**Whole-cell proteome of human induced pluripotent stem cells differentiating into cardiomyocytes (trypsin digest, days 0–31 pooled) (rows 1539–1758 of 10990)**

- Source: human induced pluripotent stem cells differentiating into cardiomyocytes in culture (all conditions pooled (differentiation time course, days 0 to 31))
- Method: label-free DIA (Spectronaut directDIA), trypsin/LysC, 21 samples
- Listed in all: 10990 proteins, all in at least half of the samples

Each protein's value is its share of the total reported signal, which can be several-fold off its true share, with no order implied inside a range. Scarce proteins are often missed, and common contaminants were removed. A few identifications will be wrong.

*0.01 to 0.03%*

| Gene name | Description |
| --- | --- |
| A0A1W2PNV4 | Actin-related protein 2/3 complex subunit 1A |
| A0A8I5KWQ7 | Krev interaction trapped protein 1 |
| ABCE1 | ATP-binding cassette sub-family E member 1 |
| ABCF2 | ATP-binding cassette sub-family F member 2 |
| ABHD11 | sn-1-specific diacylglycerol lipase ABHD11 |
| ABHD12 | Lysophosphatidylserine lipase ABHD12 |
| ACAD8 | Isobutyryl-CoA dehydrogenase, mitochondrial |
| ACO1 | Cytoplasmic aconitate hydratase |
| ACOT1 | Acyl-coenzyme A thioesterase 1 |
| ADNP | Activity-dependent neuroprotector homeobox protein |
| ANK2 | Ankyrin 2 |
| ANXA11 | Annexin A11 |
| ANXA3 | Annexin A3 |
| AP1B1 | AP-1 complex subunit beta-1 |
| APP | Amyloid-beta precursor protein |
| ARID3A | AT-rich interactive domain-containing protein 3A |
| ARID3B | AT-rich interactive domain-containing protein 3B |
| ARPC2 | Actin-related protein 2/3 complex subunit 2 |
| ASS1 | Argininosuccinate synthase |
| ATAD1 | Outer mitochondrial transmembrane helix translocase |
| ATP2B4 | Plasma membrane calcium-transporting ATPase 4 |
| ATP5MK | ATP synthase F(0) complex subunit k, mitochondrial |
| ATP6V1E1 | V-type proton ATPase subunit E 1 |
| ATP6V1G1 | V-type proton ATPase subunit G 1 |
| ATXN10 | Ataxin-10 |
| BACC1 | BPTF-associated chromatin complex component 1 |
| BAG6 | Large proline-rich protein BAG6 |
| BCAT1 | Branched-chain-amino-acid aminotransferase, cytosolic |
| BCKDK | Branched-chain alpha-ketoacid dehydrogenase kinase |
| BMS1 | Ribosome biogenesis protein BMS1 homolog |
| BOLA2 | BolA-like protein 2 |
| BRD3 | Bromodomain-containing protein 3 |
| BRIX1 | Ribosome biogenesis protein BRX1 homolog |
| BYSL | Bystin |
| CAMK2D | Calcium/calmodulin-dependent protein kinase type II subunit delta |
| CAPN1 | Calpain-1 catalytic subunit |
| CASK | Peripheral plasma membrane protein CASK |
| CD59 | CD59 glycoprotein |
| CEBPZ | CCAAT/enhancer-binding protein zeta |
| CHERP | Calcium homeostasis endoplasmic reticulum protein |
| CIAPIN1 | Anamorsin |
| CLPP | ATP-dependent Clp protease proteolytic subunit, mitochondrial |
| CLPTM1 | Putative lipid scramblase CLPTM1 |
| COPG2 | Coatomer subunit gamma-2 |
| COPS4 | COP9 signalosome complex subunit 4 |
| CPD | Carboxypeptidase D |
| CPSF2 | Cleavage and polyadenylation specificity factor subunit 2 |
| CRNKL1 | Crooked neck-like protein 1 |
| CYFIP1 | Cytoplasmic FMR1-interacting protein 1 |
| DBT | Lipoamide acyltransferase component of branched-chain alpha-keto acid dehydrogenase complex, mitochondrial |
| DDX23 | Probable ATP-dependent RNA helicase DDX23 |
| DDX54 | ATP-dependent RNA helicase DDX54 |
| DHX30 | ATP-dependent RNA helicase DHX30 |
| DIABLO | Diablo IAP-binding mitochondrial protein |
| DNAJC11 | DnaJ homolog subfamily C member 11 |
| DNM1L | Dynamin-1-like protein |
| DRG1 | Developmentally-regulated GTP-binding protein 1 |
| DYNC1LI1 | Cytoplasmic dynein 1 light intermediate chain 1 |
| DYSF | Dysferlin |
| EDC4 | Enhancer of mRNA-decapping protein 4 |
| EHMT1 | Histone-lysine N-methyltransferase EHMT1 |
| EIF2A | Eukaryotic translation initiation factor 2A |
| EIF3J | Eukaryotic translation initiation factor 3 subunit J |
| EMC2 | ER membrane protein complex subunit 2 |
| EML4 | Echinoderm microtubule-associated protein-like 4 |
| ENST00000610488_12 |  |
| ERLIN1 | Erlin-1 |
| ETHE1 | Persulfide dioxygenase ETHE1, mitochondrial |
| EXOSC6 | Exosome complex component MTR3 |
| FAF2 | FAS-associated factor 2 |
| FARP1 | FERM, ARHGEF and pleckstrin domain-containing protein 1 |
| FDPS | Farnesyl pyrophosphate synthase |
| FKBP9 | Peptidyl-prolyl cis-trans isomerase FKBP9 |
| FSTL1 | Follistatin-related protein 1 |
| FZD7 | Frizzled-7 |
| GADD45GIP1 | Large ribosomal subunit protein mL64 |
| GALNT7 | N-acetylgalactosaminyltransferase 7 |
| GARS1 | Glycine--tRNA ligase |
| GNAQ | Guanine nucleotide-binding protein G(q) subunit alpha |
| GOLM1 | Golgi membrane protein 1 |
| GRN | Progranulin |
| GRWD1 | Glutamate-rich WD repeat-containing protein 1 |
| GTF3C1 | General transcription factor 3C polypeptide 1 |
| GTF3C5 | General transcription factor 3C polypeptide 5 |
| HARS1 | Histidine--tRNA ligase, cytoplasmic |
| HCCS | Holocytochrome c-type synthase |
| HDAC1 | Histone deacetylase 1 |
| HIP1 | Huntingtin-interacting protein 1 |
| HLA-C | HLA class I histocompatibility antigen, C alpha chain |
| HMOX2 | Heme oxygenase 2 |
| HSDL1 | Inactive hydroxysteroid dehydrogenase-like protein 1 |
| HSDL2 | Hydroxysteroid dehydrogenase-like protein 2 |
| IDH3B | Isocitrate dehydrogenase [NAD] subunit beta, mitochondrial |
| IMPA1 | Inositol monophosphatase 1 |
| IRF2BPL | Probable E3 ubiquitin-protein ligase IRF2BPL |
| IVD | Isovaleryl-CoA dehydrogenase, mitochondrial |
| KDM3B | Lysine-specific demethylase 3B |
| KGD4 | Alpha-ketoglutarate dehydrogenase component 4 |
| KYAT3 | Kynurenine--oxoglutarate transaminase 3 |
| LGALS1 | Galectin-1 |
| LIN7C | Protein lin-7 homolog C |
| LLGL1 | Lethal(2) giant larvae protein homolog 1 |
| LMAN2L | VIP36-like protein |
| LRRC40 | Leucine-rich repeat-containing protein 40 |
| LSS | Lanosterol synthase |
| LYPLA1 | Acyl-protein thioesterase 1 |
| MAP4K4 | non-specific serine/threonine protein kinase |
| MAPRE3 | Microtubule-associated protein RP/EB family member 3 |
| MAVS | Mitochondrial antiviral-signaling protein |
| MCCC2 | Methylcrotonoyl-CoA carboxylase beta chain, mitochondrial |
| MKI67 | Proliferation marker protein Ki-67 |
| MKKS | Alternative protein MKKS |
| MMUT | Methylmalonyl-CoA mutase, mitochondrial |
| MRPL13 | Large ribosomal subunit protein uL13m |
| MRPL23 | Large ribosomal subunit protein uL23m |
| MRPL34 | Large ribosomal subunit protein bL34m |
| MRPL38 | Large ribosomal subunit protein mL38 |
| MRPL43 | Large ribosomal subunit protein mL43 |
| MRPL46 | Large ribosomal subunit protein mL46 |
| MRPL58 | Large ribosomal subunit protein mL62 |
| MRPS28 | Small ribosomal subunit protein bS1m |
| MRPS35 | Small ribosomal subunit protein mS35 |
| MSI1 | RNA-binding protein Musashi homolog 1 |
| MTA3 | Metastasis-associated protein MTA3 |
| MTX1 | Metaxin-1 |
| MYG1 | MYG1 exonuclease |
| MYO6 | Unconventional myosin-VI |
| NAPA | Alpha-soluble NSF attachment protein |
| NCK2 | Cytoplasmic protein NCK2 |
| NDUFAF3 | NADH dehydrogenase [ubiquinone] 1 alpha subcomplex assembly factor 3 |
| NDUFB3 | NADH dehydrogenase [ubiquinone] 1 beta subcomplex subunit 3 |
| NDUFB4 | NADH dehydrogenase [ubiquinone] 1 beta subcomplex subunit 4 |
| NDUFB8 | NADH dehydrogenase [ubiquinone] 1 beta subcomplex subunit 8, mitochondrial |
| NDUFS4 | NADH dehydrogenase [ubiquinone] iron-sulfur protein 4, mitochondrial |
| NFU1 | NFU1 iron-sulfur cluster scaffold homolog, mitochondrial |
| NIPSNAP2 | Protein NipSnap homolog 2 |
| NSF | Vesicle-fusing ATPase |
| NUP43 | Nucleoporin Nup43 |
| NXF1 | Nuclear RNA export factor 1 |
| PARN | Poly(A)-specific ribonuclease PARN |
| PAXBP1 | PAX3- and PAX7-binding protein 1 |
| PBRM1 | Protein polybromo-1 |
| PFDN1 | Prefoldin subunit 1 |
| PFN2 | Profilin-2 |
| PLOD2 | Procollagen-lysine,2-oxoglutarate 5-dioxygenase 2 |
| PNKP | Bifunctional polynucleotide phosphatase/kinase |
| PON2 | Paraoxonase |
| PREB | Guanine nucleotide-exchange factor SEC12 |
| PRP4K | Serine/threonine-protein kinase PRP4 homolog |
| PRPF31 | U4/U6 small nuclear ribonucleoprotein Prp31 |
| PSMB3 | Proteasome subunit beta type-3 |
| PSMD5 | 26S proteasome non-ATPase regulatory subunit 5 |
| RAB14 | Ras-related protein Rab-14 |
| RAB43 | Ras-related protein Rab-43 |
| RAB8A | Ras-related protein Rab-8A |
| RAD50 | DNA repair protein RAD50 |
| RBM10 | RNA-binding protein 10 |
| RBM26 | RNA-binding protein 26 |
| RBM3 | RNA-binding protein 3 |
| RBM42 | RNA-binding protein 42 |
| REEP6 | Receptor expression-enhancing protein 6 |
| RER1 | Protein RER1 |
| RFC4 | Replication factor C subunit 4 |
| RHOT1 | Mitochondrial Rho GTPase 1 |
| RNASET2 | Ribonuclease T2 |
| RNF2 | E3 ubiquitin-protein ligase RING2 |
| RNH1 | Ribonuclease inhibitor |
| RPL37A | Large ribosomal subunit protein eL43 |
| RPRD1A | Regulation of nuclear pre-mRNA domain-containing protein 1A |
| RPS29 | Small ribosomal subunit protein uS14 |
| RRP12 | RRP12-like protein |
| RRP9 | U3 small nucleolar RNA-interacting protein 2 |
| SAR1B | Small COPII coat GTPase SAR1B |
| SARS2 | Seryl-tRNA synthetase 2, mitochondrial |
| SART3 | Spliceosome associated factor 3, U4/U6 recycling protein |
| SCAF4 | SR-related and CTD-associated factor 4 |
| SEC61A1 | Protein transport protein Sec61 subunit alpha isoform 1 |
| SENP3 | Sentrin-specific protease 3 |
| SLC44A2 | Choline transporter-like protein 2 |
| SNRPB2 | U2 small nuclear ribonucleoprotein B'' |
| SNX3 | Sorting nexin-3 |
| SORBS2 | Sorbin and SH3 domain containing 2 |
| SPARC | SPARC |
| SRP72 | Signal recognition particle subunit SRP72 |
| STAG2 | Cohesin subunit SA-2 |
| STAT1 | Signal transducer and activator of transcription 1-alpha/beta |
| STXBP3 | Syntaxin-binding protein 3 |
| SUPT6H | Transcription elongation factor SPT6 |
| SUPV3L1 | ATP-dependent RNA helicase SUPV3L1, mitochondrial |
| SYMPK | Symplekin |
| SYPL1 | Synaptophysin like 1 |
| TBL3 | Transducin beta-like protein 3 |
| TIMM8B | Mitochondrial import inner membrane translocase subunit Tim8 B |
| TMEM165 | Putative divalent cation/proton antiporter TMEM165 |
| TMEM245 | Transmembrane protein 245 |
| TMOD3 | Tropomodulin-3 |
| TMTC3 | Protein O-mannosyl-transferase TMTC3 |
| TMX2 | Thioredoxin-related transmembrane protein 2 |
| TOMM6 | Mitochondrial import receptor subunit TOM6 homolog |
| TP53I11 | Tumor protein p53-inducible protein 11 |
| TPP2 | Tripeptidyl-peptidase 2 |
| TRIM24 | Transcription intermediary factor 1-alpha |
| TRIM33 | E3 ubiquitin-protein ligase TRIM33 |
| TRIR | Telomerase RNA component interacting RNase |
| UFD1 | Ubiquitin recognition factor in ER-associated degradation protein 1 |
| USP7 | Ubiquitin carboxyl-terminal hydrolase 7 |
| UTF1 | Undifferentiated embryonic cell transcription factor 1 |
| UTP20 | Small subunit processome component 20 homolog |
| VASP | Vasodilator-stimulated phosphoprotein |
| VPS35 | Vacuolar protein sorting-associated protein 35 |
| VRTN | Vertnin |
| WDR36 | WD repeat-containing protein 36 |
| XPO5 | Exportin-5 |
| YAP1 | Transcriptional coactivator YAP1 |
| YARS2 | Tyrosine--tRNA ligase, mitochondrial |
| ZC3H11A | Zinc finger CCCH domain-containing protein 11A |
| ZC3H15 | Zinc finger CCCH domain-containing protein 15 |
| ZMPSTE24 | CAAX prenyl protease 1 homolog |
| ZMYM2 | Zinc finger MYM-type protein 2 |
| ZNF512 | Zinc finger protein 512 |